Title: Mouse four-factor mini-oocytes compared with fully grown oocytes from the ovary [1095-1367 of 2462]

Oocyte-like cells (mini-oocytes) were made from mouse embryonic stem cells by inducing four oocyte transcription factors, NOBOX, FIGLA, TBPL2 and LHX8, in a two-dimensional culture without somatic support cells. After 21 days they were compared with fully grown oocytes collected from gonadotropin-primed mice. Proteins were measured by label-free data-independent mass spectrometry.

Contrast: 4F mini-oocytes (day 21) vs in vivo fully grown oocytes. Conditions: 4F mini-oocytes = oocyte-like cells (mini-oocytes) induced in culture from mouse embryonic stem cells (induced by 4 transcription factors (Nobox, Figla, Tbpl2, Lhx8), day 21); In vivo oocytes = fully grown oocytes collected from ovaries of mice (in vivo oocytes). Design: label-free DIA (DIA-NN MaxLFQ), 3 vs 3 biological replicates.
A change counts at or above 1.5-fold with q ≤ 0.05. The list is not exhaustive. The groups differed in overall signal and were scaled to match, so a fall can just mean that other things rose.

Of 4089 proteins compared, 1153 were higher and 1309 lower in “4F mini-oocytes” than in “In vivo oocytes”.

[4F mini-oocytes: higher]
• Nobox – Homeobox protein NOBOX: 2.6x, 3/3 agree
• Arl6 – ADP-ribosylation factor-like protein 6: 2.6x, 3/3 agree
• Mrpl3 – Large ribosomal subunit protein uL3m: 2.6x, 3/3 agree
• Cul5 – Cullin-5: 2.6x, 3/3 agree
• Gapvd1 – GTPase-activating protein and VPS9 domain-containing protein 1: 2.6x, 3/3 agree
• Mrps22 – Small ribosomal subunit protein mS22: 2.6x, 3/3 agree
• Anxa5 – Annexin A5: 2.6x, 3/3 agree
• Vps35l – VPS35 endosomal protein-sorting factor-like: 2.6x, 3/3 agree
• Rbm7 – RNA-binding protein 7: 2.6x, 3/3 agree
• Hadh – Hydroxyacyl-coenzyme A dehydrogenase, mitochondrial: 2.6x, 3/3 agree
• Orc1 – Origin recognition complex subunit 1: 2.6x, 3/3 agree
• Col9a3 – Collagen, type IX, alpha 3: 2.6x, 3/3 agree
• Vps18 – Vacuolar protein sorting-associated protein 18 homolog: 2.6x, 3/3 agree
• Aldh6a1 – Methylmalonate-semialdehyde/malonate-semialdehyde dehydrogenase [acylating], mitochondrial: 2.6x, 3/3 agree
• Sharpin – Sharpin: 2.6x, 3/3 agree
• Rusf1 – RUS family member 1: 2.6x, 3/3 agree
• Lonp2 – Lon protease homolog 2, peroxisomal: 2.6x, 3/3 agree
• Pten – Phosphatidylinositol 3,4,5-trisphosphate 3-phosphatase and dual-specificity protein phosphatase PTEN: 2.6x, 3/3 agree
• Tiam1 – Rho guanine nucleotide exchange factor TIAM1: 2.6x, 3/3 agree
• Dip2c – Dip2c protein: 2.6x, 3/3 agree
• Sf3b1 – Splicing factor 3B subunit 1: 2.6x, 3/3 agree
• Hspa14 – Heat shock 70 kDa protein 14: 2.6x, 3/3 agree
• Ppp1r21 – Protein phosphatase 1 regulatory subunit 21: 2.6x, 3/3 agree
• Tsnax – Translin-associated protein X: 2.6x, 3/3 agree
• Fmr1 – Fragile X messenger ribonucleoprotein 1: 2.6x, 3/3 agree
• Etfb – Electron transfer flavoprotein subunit beta: 2.6x, 3/3 agree
• Esyt2 – Extended synaptotagmin-2: 2.6x, 3/3 agree
• Shroom2 – Protein Shroom2: 2.6x, 3/3 agree
• Cert1 – Ceramide transfer protein: 2.6x, 3/3 agree
• Smarca2 – SWI/SNF-related matrix-associated actin-dependent regulator of chromatin subfamily A member 2: 2.6x, 3/3 agree
• Rad17 – Cell cycle checkpoint protein RAD17: 2.6x, 3/3 agree
• Ptprf – Receptor-type tyrosine-protein phosphatase F: 2.6x, 3/3 agree
• Arhgef12 – Rho guanine nucleotide exchange factor 12: 2.6x, 3/3 agree
• Ubr5 – E3 ubiquitin-protein ligase UBR5: 2.6x, 3/3 agree
• Mrpl21 – Large ribosomal subunit protein bL21m: 2.6x, 3/3 agree
• Atxn3 – Ataxin-3: 2.6x, 3/3 agree
• Cnnm4 – Metal transporter CNNM4: 2.6x, 3/3 agree
• Cdc37l1 – Hsp90 co-chaperone Cdc37-like 1: 2.6x, 3/3 agree
• Zng1 – Zinc-regulated GTPase metalloprotein activator 1: 2.6x, 3/3 agree
• Dpm3 – Dolichol-phosphate mannosyltransferase subunit 3: 2.6x, 3/3 agree
• Ccdc124 – Coiled-coil domain-containing protein 124: 2.6x, 3/3 agree
• Eif4b – Eukaryotic translation initiation factor 4B: 2.5x, 3/3 agree
• Bcas2 – Pre-mRNA-splicing factor SPF27: 2.5x, 3/3 agree
• Ankrd50 – Ankyrin repeat domain 50: 2.5x, 3/3 agree
• Parn – Poly(A)-specific ribonuclease PARN: 2.5x, 3/3 agree
• Cad – Multifunctional protein CAD: 2.5x, 3/3 agree
• Fto – Alpha-ketoglutarate-dependent dioxygenase FTO: 2.5x, 3/3 agree
• Snapin – SNARE-associated protein Snapin: 2.5x, 3/3 agree
• Dcps – m7GpppX diphosphatase: 2.5x, 3/3 agree
• Rpgr – X-linked retinitis pigmentosa GTPase regulator: 2.5x, 3/3 agree
• Arfrp1 – ADP-ribosylation factor-related protein 1: 2.5x, 3/3 agree
• Cpsf6 – Cleavage and polyadenylation specificity factor subunit 6: 2.5x, 3/3 agree
• Rbm25 – RNA-binding protein 25: 2.5x, 3/3 agree
• Pacs2 – Phosphofurin acidic cluster sorting protein 2: 2.5x, 3/3 agree
• Stx6 – Syntaxin-6: 2.5x, 3/3 agree
• Hmgcl – Hydroxymethylglutaryl-CoA lyase, mitochondrial: 2.5x, 3/3 agree
• Grwd1 – Glutamate-rich WD repeat-containing protein 1: 2.5x, 3/3 agree
• Ctnnb1 – Catenin beta-1: 2.5x, 3/3 agree
• Gba1 – Lysosomal acid glucosylceramidase: 2.5x, 3/3 agree
• Cndp2 – Cytosolic non-specific dipeptidase: 2.5x, 3/3 agree
• Shmt1 – Serine hydroxymethyltransferase, cytosolic: 2.5x, 3/3 agree
• Hmbs – Porphobilinogen deaminase: 2.5x, 3/3 agree
• Rnf2 – E3 ubiquitin-protein ligase RING2: 2.5x, 3/3 agree
• Dhx30 – ATP-dependent RNA helicase DHX30: 2.5x, 3/3 agree
• Pan2 – PAN2-PAN3 deadenylation complex catalytic subunit Pan2: 2.5x, 3/3 agree
• Wdr26 – WD repeat-containing protein 26: 2.5x, 3/3 agree
• Scaper – S phase cyclin A-associated protein in the ER: 2.5x, 3/3 agree
• Drap1 – Dr1-associated corepressor: 2.5x, 3/3 agree
• Osbp – Oxysterol-binding protein 1: 2.5x, 3/3 agree
• Carmil1 – F-actin-uncapping protein LRRC16A: 2.5x, 3/3 agree
• Aldh1l1 – Cytosolic 10-formyltetrahydrofolate dehydrogenase: 2.5x, 3/3 agree
• Pelp1 – Proline-, glutamic acid- and leucine-rich protein 1: 2.4x, 3/3 agree
• Elmo1 – Engulfment and cell motility protein 1: 2.4x, 3/3 agree
• Mrpl45 – Large ribosomal subunit protein mL45: 2.4x, 3/3 agree
• Bcl2l13 – Bcl-2-like protein 13: 2.4x, 3/3 agree
• Pdk3 – [Pyruvate dehydrogenase (acetyl-transferring)] kinase isozyme 3, mitochondrial: 2.4x, 3/3 agree
• Pak2 – Serine/threonine-protein kinase PAK 2: 2.4x, 3/3 agree
• Etfa – Electron transfer flavoprotein subunit alpha, mitochondrial: 2.4x, 3/3 agree
• Atg4a – Cysteine protease ATG4A: 2.4x, 3/3 agree
• Chtf18 – Chromosome transmission fidelity protein 18 homolog: 2.4x, 3/3 agree
• Snrpa1 – U2 small nuclear ribonucleoprotein A': 2.4x, 3/3 agree
• Cyp46a1 – Cholesterol 24-hydroxylase: 2.4x, 3/3 agree
• Rad9a – Cell cycle checkpoint control protein RAD9A: 2.4x, 3/3 agree
• Smarcd2 – SWI/SNF-related matrix-associated actin-dependent regulator of chromatin subfamily D member 2: 2.4x, 3/3 agree
• Uba3 – NEDD8-activating enzyme E1 catalytic subunit: 2.4x, 3/3 agree
• Sec11c – Signal peptidase complex catalytic subunit SEC11C: 2.4x, 3/3 agree
• Coa3 – Cytochrome c oxidase assembly factor 3 homolog, mitochondrial: 2.4x, 2/2 agree
• Arpc5 – Actin-related protein 2/3 complex subunit 5: 2.4x, 3/3 agree
• Coro7 – Coronin-7: 2.4x, 3/3 agree
• Rbmxl2: 2.4x, 3/3 agree
• Stk11ip – Serine/threonine-protein kinase 11-interacting protein: 2.4x, 3/3 agree
• Snx1 – Sorting nexin-1: 2.4x, 3/3 agree
• Rrbp1 – Ribosome-binding protein 1: 2.4x, 3/3 agree
• U2surp – U2 snRNP-associated SURP motif-containing protein: 2.4x, 3/3 agree
• Tm9sf1 – Transmembrane 9 superfamily member: 2.4x, 3/3 agree
• Psmg4 – Proteasome assembly chaperone 4: 2.4x, 3/3 agree
• Trnt1 – CCA tRNA nucleotidyltransferase 1, mitochondrial: 2.4x, 3/3 agree
• Stx7 – Syntaxin-7: 2.4x, 3/3 agree
• Mrpl4 – Large ribosomal subunit protein uL4m: 2.4x, 3/3 agree
• Plekha5 – Pleckstrin homology domain containing, family A member 5: 2.4x, 3/3 agree
• Telo2 – Telomere length regulation protein TEL2 homolog: 2.4x, 3/3 agree
• Rcn2 – Reticulocalbin-2: 2.4x, 3/3 agree
• Hnrnpa3 – Heterogeneous nuclear ribonucleoprotein A3: 2.4x, 3/3 agree
• Brcc3 – Lys-63-specific deubiquitinase BRCC36: 2.4x, 3/3 agree
• Iba57 – Iron-sulfur cluster assembly factor IBA57, mitochondrial: 2.4x, 3/3 agree
• Lrpprc – Leucine-rich PPR motif-containing protein, mitochondrial: 2.4x, 3/3 agree
• Mrpl41 – Large ribosomal subunit protein mL41: 2.4x, 3/3 agree
• Apmap – Adipocyte plasma membrane-associated protein: 2.4x, 3/3 agree
• Shtn1 – Shootin-1: 2.3x, 3/3 agree
• Abhd10 – Palmitoyl-protein thioesterase ABHD10, mitochondrial: 2.3x, 3/3 agree
• Lypla1 – Acyl-protein thioesterase 1: 2.3x, 3/3 agree
• Arf2 – ADP-ribosylation factor 2: 2.3x, 3/3 agree
• Tsn – Translin: 2.3x, 3/3 agree
• Atg3 – Ubiquitin-like-conjugating enzyme ATG3: 2.3x, 3/3 agree
• Klc3 – Kinesin light chain 3: 2.3x, 3/3 agree
• Rfx1 – MHC class II regulatory factor RFX1: 2.3x, 3/3 agree
• Oxnad1 – Oxidoreductase NAD-binding domain-containing protein 1: 2.3x, 3/3 agree
• Ulk3 – Serine/threonine-protein kinase ULK3: 2.3x, 3/3 agree
• Nudcd3 – NudC domain-containing protein 3: 2.3x, 3/3 agree
• Oxr1 – Oxidation resistance protein 1: 2.3x, 3/3 agree
• Ccdc90b – Coiled-coil domain-containing protein 90B, mitochondrial: 2.3x, 3/3 agree
• Adprs – ADP-ribosylhydrolase ARH3: 2.3x, 3/3 agree
• Rab8b – Ras-related protein Rab-8B: 2.3x, 3/3 agree
• Sephs1 – Selenide, water dikinase 1: 2.3x, 3/3 agree
• Kti12 – Protein KTI12 homolog: 2.3x, 3/3 agree
• Trappc14 – Trafficking protein particle complex subunit 14: 2.3x, 3/3 agree
• Prpf8 – Pre-mRNA-processing-splicing factor 8: 2.3x, 3/3 agree
• Avl9 – Late secretory pathway protein AVL9 homolog: 2.3x, 3/3 agree
• Mlycd – Malonyl-CoA decarboxylase, mitochondrial: 2.3x, 3/3 agree
• Cdk11b – Cyclin-dependent kinase 11B: 2.3x, 3/3 agree
• Wasf1 – Actin-binding protein WASF1: 2.3x, 3/3 agree
• Mta1 – Metastasis associated 1: 2.3x, 3/3 agree
• Sipa1l3 – Signal-induced proliferation-associated 1-like protein 3: 2.3x, 3/3 agree
• Fam98c – Family with sequence similarity 98, member C: 2.3x, 3/3 agree
• Rps15a – Small ribosomal subunit protein uS8: 2.3x, 3/3 agree
• Dera – Deoxyribose-phosphate aldolase: 2.3x, 3/3 agree

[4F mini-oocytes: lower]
• Acad11 – Acyl-CoA dehydrogenase family member 11: 2.8x, 3/3 agree
• Pgm2 – Phosphopentomutase: 2.8x, 3/3 agree
• Cdk5 – Cyclin-dependent kinase 5: 2.8x, 3/3 agree
• Plxnc1 – Plexin-C1: 2.8x, 3/3 agree
• Slc7a5 – Large neutral amino acids transporter small subunit 1: 2.8x, 3/3 agree
• Htra2 – Serine protease HTRA2, mitochondrial: 2.7x, 3/3 agree
• Dnajc3 – DnaJ homolog subfamily C member 3: 2.7x, 3/3 agree
• Rab3gap2 – Rab3 GTPase-activating protein non-catalytic subunit: 2.7x, 3/3 agree
• Marchf5 – E3 ubiquitin-protein ligase MARCHF5: 2.7x, 3/3 agree
• Cpt2 – Carnitine O-palmitoyltransferase 2, mitochondrial: 2.7x, 3/3 agree
• Arih1 – E3 ubiquitin-protein ligase ARIH1: 2.7x, 3/3 agree
• Cops4 – COP9 signalosome complex subunit 4: 2.7x, 3/3 agree
• Tarbp2 – TARBP2, RISC loading complex RNA binding subunit: 2.7x, 3/3 agree
• Ski – Ski oncogene: 2.7x, 3/3 agree
• Hspa5 – Endoplasmic reticulum chaperone BiP: 2.7x, 3/3 agree
• Txndc9 – Thioredoxin domain containing 9: 2.7x, 3/3 agree
• Padi6 – Inactive protein-arginine deiminase type-6: 2.7x, 3/3 agree
• Bspry – B box and SPRY domain-containing protein: 2.7x, 3/3 agree
• QNG1 – Queuosine 5'-phosphate N-glycosylase/hydrolase: 2.7x, 3/3 agree
• Dnajb11 – DnaJ homolog subfamily B member 11: 2.7x, 3/3 agree
• Unc13b – Unc-13 homolog B: 2.7x, 3/3 agree
• Idh3a – Isocitrate dehydrogenase [NAD] subunit alpha, mitochondrial: 2.7x, 3/3 agree
• Man2c1 – Alpha-mannosidase 2C1: 2.7x, 3/3 agree
• Ciao1 – Probable cytosolic iron-sulfur protein assembly protein CIAO1: 2.7x, 3/3 agree
• Fbxo7 – F-box only protein 7: 2.7x, 3/3 agree
• Hps6 – BLOC-2 complex member HPS6: 2.7x, 3/3 agree
• Septin10 – Septin-10: 2.7x, 3/3 agree
• Crat – Carnitine O-acetyltransferase: 2.7x, 3/3 agree
• Map2k4 – Dual specificity mitogen-activated protein kinase kinase 4: 2.7x, 3/3 agree
• Gins4 – DNA replication complex GINS protein SLD5: 2.7x, 3/3 agree
• Pex14 – Peroxisomal membrane protein PEX14: 2.7x, 3/3 agree
• Fbxl20 – F-box/LRR-repeat protein 20: 2.6x, 3/3 agree
• Dtx2 – Probable E3 ubiquitin-protein ligase DTX2: 2.6x, 3/3 agree
• Cops5 – COP9 signalosome complex subunit 5: 2.6x, 3/3 agree
• Ubxn2b – UBX domain-containing protein 2B: 2.6x, 3/3 agree
• Septin11 – Septin-11: 2.6x, 3/3 agree
• Aldoart1 – Fructose-bisphosphate aldolase: 2.6x, 3/3 agree
• Tmem165 – Putative divalent cation/proton antiporter TMEM165: 2.6x, 3/3 agree
• Slc25a35 – Solute carrier family 25 member 35: 2.6x, 3/3 agree
• Tmem259 – Membralin: 2.6x, 3/3 agree
• Dcaf11 – DDB1- and CUL4-associated factor 11: 2.6x, 3/3 agree
• Prdx2 – Peroxiredoxin-2: 2.6x, 3/3 agree
• Pan3 – PAN2-PAN3 deadenylation complex subunit Pan3: 2.6x, 3/3 agree
• Znfx1 – NFX1-type zinc finger-containing protein 1: 2.6x, 3/3 agree
• Fth1 – Ferritin heavy chain: 2.6x, 3/3 agree
• Tdrd12 – Putative ATP-dependent RNA helicase TDRD12: 2.6x, 3/3 agree
• Septin3 – Neuronal-specific septin-3: 2.6x, 3/3 agree
• Dnah10 – Dynein, axonemal, heavy chain 10: 2.6x, 3/3 agree
• Eif4h – Eukaryotic translation initiation factor 4H: 2.6x, 3/3 agree
• Fsd1 – Fibronectin type III and SPRY domain-containing protein 1: 2.6x, 3/3 agree
• Fmn2 – Formin-2: 2.6x, 3/3 agree
• Nipsnap3b – Protein NipSnap homolog 3B: 2.6x, 3/3 agree
• Tulp3 – Tubby-related protein 3: 2.6x, 3/3 agree
• Slc7a2 – Cationic amino acid transporter 2: 2.6x, 3/3 agree
• Dgkd – Diacylglycerol kinase delta: 2.6x, 3/3 agree
• Eif4e1b – Eukaryotic translation initiation factor 4E type 1B: 2.6x, 3/3 agree
• Traf3 – TNF receptor-associated factor 3: 2.6x, 3/3 agree
• Cgn – Cingulin: 2.6x, 3/3 agree
• Rab12 – Ras-related protein Rab-12: 2.6x, 3/3 agree
• Ppp2r2d – Serine/threonine-protein phosphatase 2A 55 kDa regulatory subunit B delta isoform: 2.6x, 3/3 agree
• Psmb2 – Proteasome subunit beta type-2: 2.6x, 3/3 agree
• Tk2 – Thymidine kinase 2, mitochondrial: 2.6x, 3/3 agree
• Ift22 – Intraflagellar transport protein 22 homolog: 2.6x, 3/3 agree
• Usp35 – ubiquitinyl hydrolase 1: 2.6x, 3/3 agree
• Glrx – Glutaredoxin-1: 2.6x, 3/3 agree
• Dstn – Destrin: 2.6x, 3/3 agree
• Gcc2 – GRIP and coiled-coil domain-containing protein 2: 2.6x, 3/3 agree
• Dynlrb1 – Dynein light chain roadblock-type 1: 2.6x, 3/3 agree
• Kash5 – Protein KASH5: 2.6x, 3/3 agree
• Pgp – Glycerol-3-phosphate phosphatase: 2.5x, 3/3 agree
• Neil3 – Endonuclease 8-like 3: 2.5x, 2/2 agree
• Zdhhc13 – Palmitoyltransferase ZDHHC13: 2.5x, 3/3 agree
• Agps – Alkyldihydroxyacetonephosphate synthase, peroxisomal: 2.5x, 3/3 agree
• Ssrp1 – FACT complex subunit SSRP1: 2.5x, 3/3 agree
• Entpd1 – Ectonucleoside triphosphate diphosphohydrolase 1: 2.5x, 3/3 agree
• Pi4k2b – Phosphatidylinositol 4-kinase type 2-beta: 2.5x, 3/3 agree
• Acot8 – Acyl-coenzyme A thioesterase 8: 2.5x, 3/3 agree
• Pcm1 – Pericentriolar material 1 protein: 2.5x, 3/3 agree
• Pcnt – Pericentrin: 2.5x, 3/3 agree
• Bcar3 – Breast cancer anti-estrogen resistance protein 3 homolog: 2.5x, 3/3 agree
• Nudc – Nuclear migration protein nudC: 2.5x, 3/3 agree
• Mlec – Malectin: 2.5x, 3/3 agree
• Ddi2 – Protein DDI1 homolog 2: 2.5x, 3/3 agree
• Nras – small monomeric GTPase: 2.5x, 3/3 agree
• Bloc1s1 – Biogenesis of lysosome-related organelles complex 1 subunit 1: 2.5x, 3/3 agree
• Plaa – Phospholipase A-2-activating protein: 2.5x, 3/3 agree
• Mgat4b – Alpha-1,3-mannosyl-glycoprotein 4-beta-N-acetylglucosaminyltransferase B: 2.5x, 3/3 agree
• Glce – D-glucuronyl C5-epimerase: 2.5x, 3/3 agree
• Trps1 – Zinc finger transcription factor Trps1: 2.5x, 3/3 agree
• Ctsb – Cathepsin B: 2.5x, 3/3 agree
• Timeless – Protein timeless homolog: 2.5x, 3/3 agree
• Glrx3 – Glutaredoxin-3: 2.5x, 3/3 agree
• Fbp1 – Fructose-1,6-bisphosphatase 1: 2.5x, 3/3 agree
• Ube2k – Ubiquitin-conjugating enzyme E2 K: 2.5x, 3/3 agree
• Nek3 – Serine/threonine-protein kinase Nek3: 2.5x, 3/3 agree
• Tbc1d13 – TBC1 domain family member 13: 2.5x, 3/3 agree
• Bnip2 – BCL2/adenovirus E1B 19 kDa protein-interacting protein 2: 2.5x, 2/2 agree
• Usp2 – Ubiquitin carboxyl-terminal hydrolase 2: 2.5x, 3/3 agree
• Exd2 – Exonuclease 3'-5' domain-containing protein 2: 2.5x, 3/3 agree
• Fam120b – Constitutive coactivator of peroxisome proliferator-activated receptor gamma: 2.5x, 3/3 agree
• Acot7 – Cytosolic acyl coenzyme A thioester hydrolase: 2.5x, 3/3 agree
• Galm – Galactose mutarotase: 2.5x, 3/3 agree
• Aldh7a1 – Alpha-aminoadipic semialdehyde dehydrogenase: 2.5x, 3/3 agree
• Wdr5 – WD repeat domain 5: 2.5x, 3/3 agree
• Ppa1 – Inorganic pyrophosphatase: 2.5x, 3/3 agree
• Chp1 – Calcineurin B homologous protein 1: 2.5x, 3/3 agree
• Golgb1 – Golgin B1: 2.4x, 3/3 agree
• Cfl2 – Cofilin-2: 2.4x, 3/3 agree
• Nup85 – Nuclear pore complex protein Nup85: 2.4x, 3/3 agree
• Uri1 – Unconventional prefoldin RPB5 interactor: 2.4x, 3/3 agree
• Nck1 – SH2/SH3 adapter protein Nck1: 2.4x, 3/3 agree
• Prkcsh – Glucosidase 2 subunit beta: 2.4x, 3/3 agree
• Bicd2 – Protein bicaudal D homolog 2: 2.4x, 3/3 agree
• Ppp4r1 – Serine/threonine-protein phosphatase 4 regulatory subunit 1: 2.4x, 3/3 agree
• Gltp – Glycolipid transfer protein: 2.4x, 3/3 agree
• Stip1 – Stress-induced-phosphoprotein 1: 2.4x, 3/3 agree
• Rab10 – Ras-related protein Rab-10: 2.4x, 3/3 agree
• Rnf14 – E3 ubiquitin-protein ligase RNF14: 2.4x, 3/3 agree
• Tmtc3 – Protein O-mannosyl-transferase TMTC3: 2.4x, 3/3 agree
• Nae1 – NEDD8-activating enzyme E1 regulatory subunit: 2.4x, 3/3 agree
• Alms1 – ALMS1, centrosome and basal body associated: 2.4x, 3/3 agree
• Vma12 – Vacuolar ATPase assembly protein VMA12: 2.4x, 3/3 agree
• Psma1 – Proteasome subunit alpha type-1: 2.4x, 3/3 agree
• Pip4k2c – Phosphatidylinositol 5-phosphate 4-kinase type-2 gamma: 2.4x, 3/3 agree
• Spast – Spastin: 2.4x, 3/3 agree
• Topbp1 – DNA topoisomerase 2-binding protein 1: 2.4x, 3/3 agree
• Abr – Active breakpoint cluster region-related protein: 2.4x, 3/3 agree
• Txndc11 – Thioredoxin domain-containing protein 11: 2.4x, 3/3 agree
• Trpc4ap – Short transient receptor potential channel 4-associated protein: 2.4x, 3/3 agree
• Cltc – Clathrin heavy chain 1: 2.4x, 3/3 agree
• Cltb – Clathrin light chain B: 2.4x, 3/3 agree
• Tm9sf3 – Transmembrane 9 superfamily member 3: 2.4x, 3/3 agree
• Fmnl3 – Formin-like protein 3: 2.4x, 3/3 agree
• Usp12 – Ubiquitin carboxyl-terminal hydrolase 12: 2.4x, 3/3 agree
• Plekhg1 – Pleckstrin homology domain containing, family G (with RhoGef domain) member 1: 2.4x, 3/3 agree
• Mtmr14 – Phosphatidylinositol-3,5-bisphosphate 3-phosphatase MTMR14: 2.4x, 3/3 agree
• Adam17 – Disintegrin and metalloproteinase domain-containing protein 17: 2.4x, 3/3 agree